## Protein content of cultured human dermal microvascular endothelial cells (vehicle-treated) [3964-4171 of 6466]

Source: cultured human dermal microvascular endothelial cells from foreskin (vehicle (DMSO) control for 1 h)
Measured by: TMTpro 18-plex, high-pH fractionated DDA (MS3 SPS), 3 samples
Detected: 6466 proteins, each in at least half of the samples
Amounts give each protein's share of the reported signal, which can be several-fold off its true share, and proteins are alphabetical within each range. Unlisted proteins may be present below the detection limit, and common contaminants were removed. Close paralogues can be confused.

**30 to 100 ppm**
ABHD14B
ACOT1
ADGRL2
AFAP1
AFG2B
APAF1
ARHGEF11
ARHGEF15
AVEN
BCAM
BIRC2
BLOC1S6
BNIP2
BRF1
C14orf119
CALCOCO1
CAMSAP1
CCDC127
CCM2
CCNT2
CD274
CD93
CDK4
CDKAL1
CDS2
CEP44
CHD3
CIT
CLPTM1L
CMTR2
CNOT6L
COG8
COPS7B
COX19
COX7A1
CRYAB
CTBP2
CWC15
CYB5B
DBR1
DCHS1
DDX31
DGKZ
DNASE1L1
DNM3
DTNBP1
DVL2
EIF1AD
ELOVL1
ELP2
EMD
EML2
ENOSF1
EOGT
ERAL1
ERGIC2
ERGIC3
ERICH1
FAM120B
FASTKD5
FBXL18
FMC1
FRMD6
FRY
GID8
GIGYF1
GINS2
GLE1
GLRX5
GNAI3
GOSR1
GPKOW
GSK3A
GSK3B
GTF2H4
H1-2
HAUS3
HDDC3
HDHD2
HDHD5
HPF1
INPP5F
ISCA2
KAT7
KIF11
KIF5A
KRAS
KSR1
KTI12
LARP4B
LIMD1
LIMS4
LIX1L
LSM4
LTBP2
MACROD1
MEAK7
MED12
MED17
MEI1
METTL14
METTL16
MFGE8
MME
MRPL19
MRPL57
MRPS34
MT-ND1
MYRIP
MZT2B
NAPRT
NECAP1
NEGR1
NEPRO
NFATC2
NFIC
NFRKB
NME7
NOA1
NOL4L
NOM1
NSD2
NUP85
OSBPL1A
P3H4
PAK1IP1
PAM
PEF1
PHKG2
PIP4K2B
PITPNC1
PLAU
PLS1
PPP4R3B
PRAF2
PRCC
PRPF38B
PSEN1
PSMD10
PTER
QNG1
RAB34
RAB8B
RAB9A
RANBP3
RAPGEF6
RBM19
RBMS3
RC3H2
RGS3
RHOJ
RP2
RPL22L1
RPS26
RPS27
RPS28
RTN2
RTTN
RUFY2
SCAF1
SCRN2
SDCBP
SEL1L3
SELENOF
SERINC1
SIRT5
SIRT6
SLC17A5
SLC1A4
SLC25A46
SLC35F6
SLC38A1
SMARCAD1
SPEN
SPG21
SRCAP
STING1
STK11
STRADA
SURF6
TECPR1
TEX2
TIMP2
TMEM205
TMEM259
TMT1A
TRAPPC6B
TRMT2A
TSC22D3
TTC38
TUBG1
TXNDC9
UBASH3B
UBE2Q1
UBP1
VAMP5
VMA12
VPS26B
WDR4
WDR77
XPNPEP3
XRCC1
ZCCHC8
ZFYVE1
ZMYND11
ZNF616
ZRANB2
ZYG11B